Hexokinase 2 (HK2) in Chlorocebus sabaeus

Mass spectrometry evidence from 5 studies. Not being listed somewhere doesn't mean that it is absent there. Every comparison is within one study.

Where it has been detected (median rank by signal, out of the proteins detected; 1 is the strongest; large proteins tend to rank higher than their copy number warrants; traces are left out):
- Vero E6 cells	rank 300 of 5100 (2 studies, 230 to 370)
- Vero E6 cells (Chlorocebus sabaeus with Severe acute respiratory syndrome coronavirus 2)	rank 500 of 4300 (4 studies, 380 to 810)
- COS-7 cells	rank 4200 of 7900 (1 study)